# BNIP3 BCL2/adenovirus E1B 19 kDa protein-interacting protein 3 in Homo sapiens

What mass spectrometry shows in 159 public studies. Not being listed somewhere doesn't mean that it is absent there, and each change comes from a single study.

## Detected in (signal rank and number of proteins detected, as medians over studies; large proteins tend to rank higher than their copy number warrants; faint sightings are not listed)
* COR-L24 cells  rank 2500 of 8500 (1 study)
* skeletal muscle fibers  rank 1400 of 2400 (1 study)
* Hs 578T cells  rank 2200 of 5800 (1 study)
* mammary xenograft tumor (Homo sapiens with Mus musculus)  rank 2700 of 8100 (1 study)
* proximal tubular epithelial cells  rank 2400 of 6400 (1 study)
* BT-549 cells  rank 2800 of 7200 (2 studies, 2100 to 3400)
* interventricular septum  rank 2400 of 5400 (1 study)
* induced hepatocytes  rank 2500 of 5900 (1 study)
* liver  rank 2700 of 6500 (2 studies, 1400 to 4100)
* NCI-H1975 cells  rank 3000 of 7900 (1 study)
* HMC3 cells  rank 3100 of 8100 (2 studies, 1500 to 4700)
* OV231 cells  rank 2900 of 7200 (1 study)
* granulosa cells  rank 2500 of 5200 (2 studies, 2300 to 2700)
* colon organoids  rank 3000 of 7500 (1 study)
* iPSC-derived cardiomyocytes  rank 3300 of 8500 (2 studies, 2600 to 3900)
* MDA-MB-231 cells  rank 3000 of 7000 (5 studies, 2400 to 6000)
* hepatic stellate cells  rank 3000 of 6400 (1 study)
* RCC4 cells  rank 3000 of 6300 (1 study)
* T47D cells  rank 3100 of 6900 (1 study)
* soleus muscle  rank 2600 of 4700 (2 studies, 2500 to 2700)
* astrocytes (Homo sapiens with Severe acute respiratory syndrome coronavirus 2)  rank 2800 of 5600 (1 study)
* NCI-H929 cells  rank 3500 of 8500 (1 study)
* astrocytes (Homo sapiens with Human immunodeficiency virus 1 with Severe acute respiratory syndrome coronavirus 2)  rank 2900 of 5600 (1 study)
* U2OS cells  rank 3600 of 8300 (2 studies, 2600 to 4600)
* liver spheroids  rank 3100 of 5900 (1 study)
* hepatocytes  rank 2900 of 5100 (3 studies, 2700 to 3100)
* MFM223 and MDA-MB-231 cells  rank 3600 of 6900 (1 study)
* NB1 cells  rank 3600 of 6700 (1 study)
* HK-2 cells (Homo sapiens with Severe acute respiratory syndrome coronavirus 2)  rank 2900 of 4300 (1 study)
* dermal microvascular endothelial cells  rank 3800 of 6500 (1 study)
* EBC-1 cells  rank 4000 of 7100 (1 study)
* ARPE-19 cells  rank 3900 of 6600 (2 studies, 3100 to 4700)
* U251 cells  rank 3900 of 6600 (2 studies, 3000 to 4900)
* right atrium  rank 3500 of 5300 (1 study)
* MRC-5 cells  rank 3700 of 5900 (1 study)
* mesenchymal stem cells  rank 3800 of 6300 (1 study)
* telencephalic organoids  rank 3700 of 5900 (1 study)
* Merkel cell carcinoma xenograft tumor (Homo sapiens with Mus musculus)  rank 5000 of 11000 (1 study)
* prefrontal cortex  rank 4500 of 8500 (1 study)
* IMR-90 cells  rank 4200 of 7500 (1 study)
* Huh7 cells (Homo sapiens with MERS coronavirus)  rank 4100 of 6900 (1 study)
* LNCaP cells  rank 4000 of 6400 (2 studies, 3600 to 4300)
* Caco-2 cells  rank 3600 of 5200 (1 study)
* TT cells  rank 4600 of 8100 (1 study)
* dermal fibroblasts  rank 3900 of 5900 (1 study)
* OV81.2 cells  rank 4300 of 7200 (1 study)
* astrocytes  rank 3800 of 5600 (1 study)
* kidney cortex  rank 4000 of 6200 (1 study)
* Huh7 cells (Homo sapiens with SARS coronavirus)  rank 4100 of 6500 (1 study)
* neural progenitor cells  rank 3900 of 5700 (1 study)
* cancer cell lines  rank 4400 of 7300 (1 study)
* A549-ACE2 cells  rank 3900 of 5700 (1 study)
* A549-ACE2 cells (Homo sapiens with Severe acute respiratory syndrome-related coronavirus)  rank 4000 of 5700 (1 study)
* MCF-7 cells  rank 4700 of 7800 (7 studies, 1300 to 5900)
* PC-3 cells  rank 4600 of 7500 (3 studies, 3800 to 4800)
* KYSE-270 cells  rank 4800 of 8300 (1 study)
* MRC-5 cells (Homo sapiens with Simian adenovirus Y25 with Severe acute respiratory syndrome coronavirus 2)  rank 4100 of 5900 (1 study)
* Mast97 cells  rank 5000 of 8700 (1 study)
* SH-SY5Y cells  rank 5200 of 9400 (3 studies, 3800 to 6700)
* cultured adipocytes  rank 4200 of 6000 (1 study)
* OECM-1 cells  rank 4400 of 6700 (1 study)
* 22Rv1 cells  rank 4500 of 7000 (2 studies, 4400 to 4600)
* pancreatic neuroendocrine neoplasm  rank 4500 of 7000 (1 study)
* MelJuSo cells  rank 4400 of 6700 (1 study)
* induced pluripotent stem cells  rank 4800 of 7900 (4 studies, 3400 to 6300)
* TIG-3 cells  rank 4500 of 6700 (1 study)
* NCI-H2030 cells  rank 4900 of 7900 (1 study)
* OCI-Ly1 cells  rank 4900 of 7900 (1 study)
* iPSC-derived retinal pigment epithelium  rank 4800 of 7600 (1 study)
* KCNR cells  rank 5200 of 8700 (1 study)
* LM2 cells  rank 4900 of 7400 (1 study)
* Ramos cells  rank 4800 of 6800 (1 study)
* MAST109 cells  rank 5400 of 8700 (1 study)
* kidney tubular epithelial cells  rank 5600 of 9200 (1 study)
* fibroblasts  rank 5100 of 7600 (1 study)
* foreskin fibroblasts  rank 5000 of 7200 (1 study)
* HepG2 cells  rank 5300 of 8200 (3 studies, 5300 to 6400)
* HAP1 cells  rank 5000 of 7100 (3 studies, 3100 to 6300)
* SK-N-BE(2) cells  rank 5200 of 7600 (1 study)
* Flp-In T-REx 293 cells  rank 5500 of 8300 (1 study)
* embryoid bodies  rank 5800 of 9000 (1 study)
* embryonic stem cells  rank 6000 of 8900 (3 studies, 3000 to 6200)
* 1321N1 cells  rank 6900 of 11000 (1 study)

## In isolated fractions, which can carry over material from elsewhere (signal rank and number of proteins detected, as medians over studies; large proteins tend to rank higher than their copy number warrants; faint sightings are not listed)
* PC-3 cells, extracellular vesicles  rank 170 of 670 (1 study)
* induced pluripotent stem cells, mitochondria-enriched membranes  rank 780 of 3300 (1 study)

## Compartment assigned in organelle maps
* mitochondrion  NCI-H1975 cells, NCI-H2009 cells, NCI-H727 cells, SGBS adipocytes, iNeurons, A549 cells
* mitochondrial membrane  HCC827 cells, NCI-H322 cells, U251 cells

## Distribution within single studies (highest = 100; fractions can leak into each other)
* central nervous system cancer cell lines 100, prostate cancer cell lines 92, soft tissue cancer cell lines 82, liver cancer cell lines 77, down to stomach cancer cell lines 20
* BT-549 cells 100, LCC2 cells 59, HCC1569 cells 30, SK-BR-3 cells 27, down to HCC1187 cells 15
* BT-549 cells 100, MDA-MB-453 cells 76, HCC2157 cells 53, MDA-MB-231 cells 44, down to MDA-MB-468 cells 29
* hepatic stellate cells 100, hepatocytes 71, Kupffer cells 30, liver sinusoidal endothelial cells 5
* COG-LL-317 cells 100, COG-LL-319h cells 94, COG-LL-356h cells 74, MOLT-17 cells 70, down to NALM-16 cells 6
* COR-L24 cells 100, TT cells 28, KYSE-270 cells 21
* NCI-H1975 cells 100, MCF7 cells 35, NCI-H2030 cells 33, BLM cells 19, down to SK-MEL-147 cells 4
* GIN28 cells 100, astrocytes 89
* fractions of MDA-MB-231 cells: small extracellular vesicles 100, blebbisomes 47, large extracellular vesicles 31, motile vesicles 31

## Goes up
* 22Rv1 prostate cancer cells vs benign RWPE-1 cells, both in MEM [human 22Rv1 prostate cancer cells vs human RWPE-1 benign prostate epithelial cells]: 1.6-fold (n=3)
* TGS1 knockdown vs control shRNA [human acute myeloid leukaemia cells]: 1.6-fold (n=3)
* osteogenic induction for 14 days vs growth medium (day 0), mock control cells [human ASC/TERT1 adipose-derived mesenchymal stem cells carrying an empty vector]: 3.3-fold (n=3)
* SARS-CoV-2 infection vs mock [primary human brain astrocytes cultured from healthy cortical tissue]: 2.2-fold (n=3)
* HIV-1 and SARS-CoV-2 co-infection vs mock [primary human brain astrocytes cultured from healthy cortical tissue]: 1.6-fold (n=3)
* EBV infection (4 days) vs uninfected [primary B cells isolated from human peripheral blood and cultured]: 4.1-fold (n=3)
* EBV infection (7 days) vs uninfected [primary B cells isolated from human peripheral blood and cultured]: 5-fold (n=3)
* EBV infection (14 days) vs uninfected [primary B cells isolated from human peripheral blood and cultured]: 6.5-fold (n=3)
* 3D culture vs 2D culture [human C3A hepatocellular carcinoma cells]: 3.7-fold (n=3)
* rosiglitazone vs solvent control [adipocytes differentiated in culture from stromal vascular fraction cells of human subcutaneous adipose tissue]: 2.1-fold (n=7)
* embryoid body differentiation vs undifferentiated stem cells [embryoid bodies differentiated from human H9 embryonic stem cells vs human H9 embryonic stem cells]: 1.7-fold (n=3)
* HSV-1 infection 36 h vs 0 h [human gingival fibroblasts cultured in vitro]: 1.6-fold (n=3)
* gefitinib-resistant HCC827/GR vs parental HCC827 [human HCC827 lung adenocarcinoma cells]: 4.3-fold (n=3)
* MG132 vs DMSO in complete medium [human HEK293T cells]: 2.1-fold (n=4)
* MLN4924 vs DMSO in complete medium [human HEK293T cells]: 1.9-fold (n=4)
* MG132 vs DMSO in cysteine-free medium [human HEK293T cells]: 3.6-fold (n=4)
* MLN4924 vs DMSO in cysteine-free medium [human HEK293T cells]: 1.8-fold (n=4)
* DFX (iron chelator) treatment vs untreated [human HepG2 cells]: 3.5-fold (n=3)
* vaccinia virus 4 h vs 18 h mock [human HFFF-TERT fibroblasts]: 2-fold (n=3)
* MG132 (from 2 h after infection) vs no MG132, in vaccinia virus infection at 12 h [human HFFF-TERT fibroblasts]: 3.8-fold (n=3)
* RSL3 vs vehicle (DMSO) [human HT-1080 fibrosarcoma cells]: 2.4-fold (n=3)
* 10 mM FAC vs untreated [human Huh7 hepatoma cells]: 1.8-fold (n=4)
* 10 mM FAC with copper vs untreated [human Huh7 hepatoma cells]: 2.4-fold (n=4)
* replicative senescent vs proliferative, both ATP-supplemented [NP-40-insoluble fraction of human IMR90 lung fibroblasts]: 1.5-fold (n=4)
* replicative senescent vs proliferative [NP-40-soluble fraction of human IMR90 lung fibroblasts]: 1.8-fold (n=4)
* replicative senescent vs proliferative, both ATP-supplemented [NP-40-soluble fraction of human IMR90 lung fibroblasts]: 1.8-fold (n=4)
* Inflachromene (5 days) vs untreated [proliferative early-passage human IMR90 lung fibroblasts]: 3.2-fold (n=3)
* replicative senescent vs proliferative cells [human IMR90 lung fibroblasts]: 1.6-fold (n=4)
* replicative senescence vs proliferative cells [human IMR90 lung fibroblasts]: 1.6-fold (n=4)
* replicative senescence vs proliferative [human IMR90 lung fibroblasts]: 1.5-fold (n=4)
* 8 uM Bortezomib (4 h) vs untreated, proliferative cells [human IMR90 lung fibroblasts]: 2.1-fold (n=4)
* 8 uM Bortezomib (4 h) vs untreated, senescent cells [human IMR90 lung fibroblasts]: 1.9-fold (n=4)
* induced hepatocytes vs iPSCs, both control [induced hepatocytes differentiated from human iPSCs in culture vs human induced pluripotent stem cells]: 1.7-fold (n=5)
* day 7 of differentiation vs day 0 iPSCs [human Ff-I01 iPSCs differentiated into hepatocyte-like cells in 2D culture]: 3-fold (n=3)
* day 9 of differentiation vs day 0 iPSCs [human Ff-I01 iPSCs differentiated into hepatocyte-like cells in 2D culture]: 3.2-fold (n=3)
* day 11 of differentiation vs day 0 iPSCs [human Ff-I01 iPSCs differentiated into hepatocyte-like cells in 2D culture]: 2.9-fold (n=3)
* day 13 of differentiation vs day 0 iPSCs [human Ff-I01 iPSCs differentiated into hepatocyte-like cells in 2D culture]: 5.5-fold (n=3)
* day 21 of differentiation vs day 0 iPSCs [human Ff-I01 iPSCs differentiated into hepatocyte-like cells in 2D culture]: 7.2-fold (n=3)
* erdafitinib-resistant vs parental [human JMSU1 bladder cancer cells]: 2.5-fold (n=3)
* ATP6V1E1 knockdown vs non-targeting control [lysosomes isolated by Lyso-IP from human K562 CRISPRi cells (total lysosomal extract)]: 2.5-fold (n=3)
* LNCaP prostate cancer cells vs benign RWPE-1 cells, both in MEM [human LNCaP prostate cancer cells vs human RWPE-1 benign prostate epithelial cells]: 2.7-fold (n=3)
* 10 nM R1881 vs ethanol vehicle [human LNCaP cells grown in charcoal-stripped serum medium]: 2.2-fold (n=3)
* TGF-β1 vs untreated [human LX-2 hepatic stellate cell line lysates]: 3.1-fold (n=6)
* hypoxia (1% O2) vs normoxia [mitochondria isolated from human MCF-7 cells]: 5-fold
* STARD7 shRNA knockdown vs control shRNA [human MCF7 breast cancer cells]: 2.2-fold (n=3)
* palbociclib (7 days) vs DMSO, in serum-containing medium [human MDA-MB-231 breast cancer cells]: 2.7-fold (n=2)
* palbociclib (7 days) vs DMSO, serum-free medium for the last 24 h [human MDA-MB-231 breast cancer cells]: 1.7-fold (n=3)
* MDA-MB-231 triple-negative breast cancer cells vs non-tumorigenic MCF-10A cells [human MDA-MB-231 breast cancer cells vs human MCF-10A breast epithelial cells]: 2.4-fold (n=9)
* radioresistant vs parental (radiosensitive) [human MDA-MB-231 triple-negative breast cancer cells]: 3.1-fold (n=3)
* PC3 prostate cancer cells vs benign RWPE-1 cells, both in MEM [human PC3 prostate cancer cells vs human RWPE-1 benign prostate epithelial cells]: 2.7-fold (n=3)
* hypoxia (1% O2, 24 h) vs normoxia (20% O2, 24 h) [primary proximal tubular epithelial cells cultured from human kidney]: 1.3-fold (n=3)
* palbociclib 6 days vs 2 days [human RPE1 cells arrested in G1 with palbociclib]: 3.2-fold (n=3)
* palbociclib alone (enlarged) vs palbociclib plus Torin1 for 6 days [human RPE1 cells arrested in G1 with palbociclib]: 2.4-fold (n=3)
* enlarged cells vs contact-inhibited cells, both in palbociclib for 6 days [human RPE1 cells arrested in G1 with palbociclib]: 4-fold (n=3)
* 10 µM TBBPS vs DMSO (4 days) [in vitro differentiated human SGBS adipocytes]: 1.8-fold (n=4)
* rosiglitazone vs DMSO (8 days) [in vitro differentiated human SGBS adipocytes]: 1.8-fold (n=3)
* 10 µM TBBPS vs DMSO (8 days) [in vitro differentiated human SGBS adipocytes]: 2-fold (n=4)
* 10 µM TCBPS vs DMSO (8 days) [in vitro differentiated human SGBS adipocytes]: 1.5-fold (n=4)
* 8 weeks of endurance training (resting biopsy) vs baseline resting [vastus lateralis muscle biopsies of sedentary adults with overweight or obesity]: 2.4-fold (n=25)
* FB23-2 (8 µM, 24 h) vs DMSO [patient-derived SU-DIPGXIII diffuse midline glioma cells]: quantified only in FB23-2 (n=3)
* chloroquine vs untreated [small extracellular vesicles from human triple-negative breast cancer cells]: 1.7-fold (n=3)
* 2% DMSO vs N2B27 medium without DMSO [human naive pluripotent stem cells differentiated in 2D culture toward trophectoderm]: 3-fold
* 1 nM R1881 for 28 h vs DMSO [human VCaP prostate cancer cells after 2 days in hormone-deprived medium]: 1.8-fold (n=3)

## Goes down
* vemurafenib (24 h) vs untreated [human A375 melanoma cells]: 2.8-fold (n=3)
* gefitinib (48 h) vs untreated, both with control siRNA [human A431 epidermoid carcinoma cells]: 1.8-fold (n=3)
* gefitinib (48 h) vs untreated, both with BCL6 siRNA [human A431 epidermoid carcinoma cells]: 1.6-fold (n=3)
* LPS (24 h) vs untreated [differentiated polarized monolayers of human ARPE-19 cells]: 2.5-fold (n=3)
* osteogenic induction for 14 days vs growth medium (day 0), control shRNA cells [human ASC/TERT1 adipose-derived mesenchymal stem cells carrying a control shRNA vector]: 4.8-fold (n=3)
* TNFa-mix vs untreated [human Caco-2 cells]: 1.6-fold (n=6)
* alpha variant SARS-CoV-2 (3 days) vs not infected [human Calu-3 lung adenocarcinoma cells]: 1.3-fold (n=3)
* IMT1 (48 h) vs untreated [cultured human cancer cells]: 2.2-fold (n=5)
* IMT1 (96 h) vs untreated [cultured human cancer cells]: 2.7-fold (n=5)
* MFN2 knockout vs wild type [human HEK293 cells]: 1.8-fold (n=5)
* doxycycline-induced AFG3L2 E408Q vs uninduced (DMSO) [human HEK cells with inducible His-tagged AFG3L2]: 1.9-fold (n=5)
* doxycycline-induced SPG7 E409Q vs uninduced (DMSO) [human HEK cells with inducible His-tagged SPG7]: 2.2-fold (n=5)
* acetaminophen plus interleukin-6 vs interleukin-6 alone [human HepG2 hepatoma cells]: 1.8-fold (n=3)
* diclofenac plus interleukin-6 vs interleukin-6 alone [human HepG2 hepatoma cells]: 4.3-fold (n=3)
* acetaminophen vs DMSO vehicle [human HepG2 hepatoma cells]: 2.4-fold (n=3)
* diclofenac vs DMSO vehicle [human HepG2 hepatoma cells]: 5.1-fold (n=3)
* narciclasine (24 h) vs DMSO [human HMC3 microglial cells]: 2-fold (n=3)
* Torin2 (24 h) vs DMSO [human HMC3 microglial cells]: 3-fold (n=3)
* CD44 siRNA knockdown vs control [human Hs578T breast cancer cells]: 1.5-fold (n=3)
* MERS-CoV infection (24 h) vs mock [human Huh7 hepatoma cells]: 2-fold (n=3)
* live pathobiont cocktail (24 h) vs no treatment [preterm infant-derived intestinal epithelial organoid monolayers]: 1.7-fold (n=3)
* imatinib-resistant ImR vs parental K562, both drug-free [human K562 chronic myeloid leukemia cells and their imatinib-resistant derivative ImR]: 2.8-fold (n=4)
* differentiation day 1 (24 h) vs proliferating myoblasts (day -1) [immortalized human KM155C25 skeletal muscle satellite cells]: 1.8-fold (n=3)
* differentiation day 2 (48 h) vs proliferating myoblasts (day -1) [immortalized human KM155C25 skeletal muscle satellite cells]: 1.7-fold (n=3)
* differentiation day 3 (72 h) vs proliferating myoblasts (day -1) [immortalized human KM155C25 skeletal muscle satellite cells]: 1.8-fold (n=3)
* differentiation day 4 (96 h) vs proliferating myoblasts (day -1) [immortalized human KM155C25 skeletal muscle satellite cells]: 2-fold (n=3)
* tamoxifen-resistant (TAMR) vs parental, both serum-starved and unstimulated [human MCF7 breast cancer cells]: 2.1-fold (n=3)
* long-term estrogen deprivation vs parental regular medium [human MCF7 breast cancer cells]: 1.7-fold (n=3)
* doxycycline-induced CDS2 knockout vs DMSO vehicle [human MP41 uveal melanoma cells expressing Cas9 with a doxycycline-inducible CDS2 sgRNA]: 1.5-fold (n=3)
* CDS2 knockout vs control sgRNA [human NCI-H2030 lung cancer cells]: 1.9-fold (n=4)
* DOT1L inhibitor plus EZH2 inhibitor vs DMSO [human OCI-Ly18 diffuse large B cell lymphoma cells]: 2-fold (n=4)
* DOT1L inhibitor plus EZH2 inhibitor vs DMSO [human OCI-Ly8 diffuse large B cell lymphoma cells]: 1.7-fold (n=4)
* β-boswellic acid (50 µM, 48 h) vs untreated [human PC-3 prostate cancer cells]: 1.9-fold (n=3)
* 12 h after enzymatic dissociation vs undissociated monolayer [human induced pluripotent stem cell-derived retinal pigment epithelium monolayers]: 1.4-fold (n=3)
* 10 µM TBBPA vs DMSO (8 days) [in vitro differentiated human SGBS adipocytes]: 1.5-fold (n=4)
* TBXT-inhibiting DARPin D4 vs control DARPin E3_5, both with non-targeting sgRNA [human UM-Chor1 chordoma cells expressing Cas9]: 1.8-fold (n=3)
* TBXT-inhibiting DARPin D4 vs control DARPin E3_5, both with IGFBP3 knockout [human UM-Chor1 chordoma cells expressing Cas9]: 1.9-fold (n=3)

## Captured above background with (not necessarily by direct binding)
* CD47 pull-down vs control vector [anti-HA pull-downs from human glioblastoma cells]: 2.4-fold (n=3)
* HA lysosome IP vs FLAG control IP, both mepazine-treated [lysosome immunoprecipitates (LysoIP, HA-tagged) from patient-derived glioblastoma stem-like cells vs FLAG-tag control immunoprecipitates from patient-derived glioblastoma stem-like cells]: quantified only in HA mepazine (n=4)
* TOMM22-FLAG pull-down vs empty vector pull-down [anti-FLAG pull-downs from mitochondria of human HEK293T cells]: quantified only in TOMM22-FLAG (n=4)
* TOMM22-FLAG pull-down vs empty vector pull-down, both after tBu-PhoX crosslinking [anti-FLAG pull-downs from mitochondria of human HEK293T cells]: quantified only in TOMM22-FLAG crosslinked (n=5)
* TurboID-TMEM120A vs TurboID-NES [streptavidin pull-downs from ER membrane fractions of human HEK293T cells treated with oleic acid]: 17-fold (n=3)
* wild-type envelope pull-down vs control pull-down [anti-FLAG pull-downs from human Huh7 cells expressing FLAG-tagged dengue virus envelope protein]: quantified only in Huh7 WT E (n=3)
* E273T envelope pull-down vs control pull-down [anti-FLAG pull-downs from human Huh7 cells expressing FLAG-tagged dengue virus envelope protein]: quantified only in Huh7 E273T (n=3)
* Flag-UBL3 pull-down vs Flag empty vector [anti-FLAG pull-downs from human MDA-MB-231 cells]: 5.5-fold (n=3)
* MFN2 pull-down vs IgG control pull-down, in wild-type cells [anti-MFN2 immunoprecipitations from human MShef11 embryonic stem cells vs anti-IgG control immunoprecipitations from human MShef11 embryonic stem cells]: quantified only in WT MFN2 IP (n=3)
* APEX2-ULK1-K46I vs APEX2 alone, both tethered to mitochondria [APEX2 proximity-labelling streptavidin pull-downs from human U2OS Flp-In T-REx cells expressing mitochondria-anchored FRB-FIS1]: 2.9-fold (n=3)

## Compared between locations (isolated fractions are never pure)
* membrane/organelle fraction vs cytosol, resting cells [Homo sapiens CD4+ T cells]: 3.5-fold higher (n=3)
* liver sinusoidal endothelial cells vs hepatocytes [Homo sapiens]: 8.9-fold lower (n=3)
* MoVes vs small EVs [extracellular vesicles from human MDA-MB-231 breast cancer cells]: 3-fold lower (n=3)

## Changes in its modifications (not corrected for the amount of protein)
* S105 phosphorylation (F6RP06): DYRK1A(WT)-SFB overexpression vs parental [human RPE-1 retinal pigment epithelial cells]: 2.3-fold higher (n=4)
* S105 phosphorylation (F6RP06): kinase-dead DYRK1A(K188R)-SFB vs wild-type DYRK1A-SFB overexpression [human RPE-1 retinal pigment epithelial cells]: 2.1-fold lower (n=4)
* S125 phosphorylation (F6RP06): 8 days vs 0 min of differentiation [human pluripotent stem cells differentiating into cerebral organoids]: 2.1-fold higher (n=4)
* S134 phosphorylation (F6RP06): DYRK1A(WT)-SFB overexpression vs parental [human RPE-1 retinal pigment epithelial cells]: 3.3-fold higher (n=4)
* S134 phosphorylation (F6RP06): kinase-dead DYRK1A(K188R)-SFB vs wild-type DYRK1A-SFB overexpression [human RPE-1 retinal pigment epithelial cells]: 3.5-fold lower (n=4)
* S59 phosphorylation (Q12983): 10% serum (10 min) vs untreated [human ML-1 cells]: 150-fold higher (n=4)
* S66 phosphorylation (Q12983): CT45 siRNA vs control siRNA, carboplatin [human 59M ovarian cancer cells]: quantified only in siCtrl carboplatin (n=4)
* S66 phosphorylation (Q12983): doxycycline-induced KRAS G12D vs vehicle [human iPSC-derived alveolar epithelial type 2 cells carrying doxycycline-inducible KRAS G12D]: 1.3-fold lower (n=4)
* S86 phosphorylation (Q12983): CT45 siRNA vs control siRNA, carboplatin [human 59M ovarian cancer cells]: 2.9-fold lower (n=4)
* S95 phosphorylation (Q12983): CT45 siRNA vs control siRNA, untreated [human 59M ovarian cancer cells]: 2.4-fold lower (n=4)
* S95 phosphorylation (Q12983): CT45 siRNA vs control siRNA, carboplatin [human 59M ovarian cancer cells]: 2-fold lower (n=4)
* T111 phosphorylation (F6RP06): DYRK1A(WT)-SFB overexpression vs parental [human RPE-1 retinal pigment epithelial cells]: 4.2-fold higher (n=4)
* T111 phosphorylation (F6RP06): kinase-dead DYRK1A(K188R)-SFB vs wild-type DYRK1A-SFB overexpression [human RPE-1 retinal pigment epithelial cells]: 5.2-fold lower (n=4)
* T111 phosphorylation (F6RP06): 4 days vs 0 min of differentiation [human pluripotent stem cells differentiating into cerebral organoids]: 1.9-fold higher (n=4)
* T111 phosphorylation (F6RP06): 8 days vs 0 min of differentiation [human pluripotent stem cells differentiating into cerebral organoids]: 3.2-fold higher (n=4)
* T72 phosphorylation (Q12983): MRTX1257 (72 h) vs DMSO [human NCI-H358 lung cancer cells]: 3.9-fold higher (n=4)
* T72 phosphorylation (Q12983): doxycycline-induced KRAS G12D vs vehicle [human iPSC-derived alveolar epithelial type 2 cells carrying doxycycline-inducible KRAS G12D]: 1.6-fold lower (n=4)
* T72 phosphorylation (Q12983): DYRK1B-SFB overexpression (doxycycline, 36 h) vs DYRK1B control line [human RPE1 epithelial cells]: 1.9-fold higher (n=2)